# Dtd, D-aminoacyl-tRNA deacylase, Drosophila melanogaster

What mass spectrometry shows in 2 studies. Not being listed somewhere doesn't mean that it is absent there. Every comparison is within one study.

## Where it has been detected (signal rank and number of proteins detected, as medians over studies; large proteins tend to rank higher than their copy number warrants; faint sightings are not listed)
- larva [no. 2400 of 5000 (1 study)]
- prepupa [no. 3700 of 6900 (1 study)]

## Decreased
- dissected guts of adult female Drosophila melanogaster | P. entomophila infection (16 h) vs uninfected | 1.7-fold (n=5)